Title: Mfsd9 Major facilitator superfamily domain-containing protein 9, Mus musculus

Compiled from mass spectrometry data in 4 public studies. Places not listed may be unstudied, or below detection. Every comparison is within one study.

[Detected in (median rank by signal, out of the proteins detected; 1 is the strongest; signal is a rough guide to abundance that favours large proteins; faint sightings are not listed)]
• primary neurons	rank 4400 of 9200 (1 study)
• kidney tubules	rank 3700 of 6600 (1 study)

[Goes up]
• membrane fraction of bone marrow cells from INR leukemic mice co-cultured with bone marrow endothelial cells; Compound 27 Elovl1 inhibitor (7 days) vs vehicle: 1.7x (n=3)
• mouse embryonic fibroblasts and early iPSC colonies during reprogramming with Yamanaka factors; CYLD-deficient vs wild-type, day 3 of reprogramming: quantified only in KO day 3 (n=3)

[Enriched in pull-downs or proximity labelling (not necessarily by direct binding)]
• biotinylated proteins captured from hippocampal CA1 pyramidal neurons of mice; PSD95 intrabody-TurboID vs control TurboID, AppNL-G-F mice, 6 months: quantified only in APP 6m PSD95 (n=4)
• biotinylated proteins captured from hippocampal CA1 pyramidal neurons of mice; Homer1 intrabody-TurboID vs control TurboID: quantified only in Homer1-TurboID (n=4)